PIP2-6, Probable aquaporin PIP2-6 in Oryza sativa [Q7XLR1]

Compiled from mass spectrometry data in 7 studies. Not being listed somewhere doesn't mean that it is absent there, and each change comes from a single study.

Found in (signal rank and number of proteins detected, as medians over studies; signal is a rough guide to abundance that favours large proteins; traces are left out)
shoot; no. 130 of 4300 (1 study)
shoot (Oryza sativa with Rhizoctonia solani); no. 150 of 4300 (1 study)
leaf (Oryza sativa with Magnaporthe oryzae); no. 330 of 2300 (1 study)
leaf; no. 710 of 7500 (5 studies, 43 to 3400)
seedling; no. 670 of 4200 (1 study)

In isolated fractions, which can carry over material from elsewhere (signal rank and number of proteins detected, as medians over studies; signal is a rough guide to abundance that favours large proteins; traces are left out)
shoot, extracellular vesicles (Oryza sativa with Rhizoctonia solani); no. 12 of 3300 (1 study)
shoot, extracellular vesicles; no. 54 of 3900 (1 study)